## XP_418088.1 – glycylpeptide N-tetradecanoyltransferase 1, Gallus gallus

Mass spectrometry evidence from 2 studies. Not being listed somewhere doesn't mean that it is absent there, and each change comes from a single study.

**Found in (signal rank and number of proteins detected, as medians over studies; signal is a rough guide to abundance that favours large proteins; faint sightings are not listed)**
* DF-1 cells (Gallus gallus with Infectious bursal disease virus)	no. 1100 of 2900 (1 study)
* DF-1 cells	no. 1300 of 2800 (1 study)
* egg tooth	no. 970 of 1400 (1 study)
* upper beak epithelium	no. 1000 of 1500 (1 study)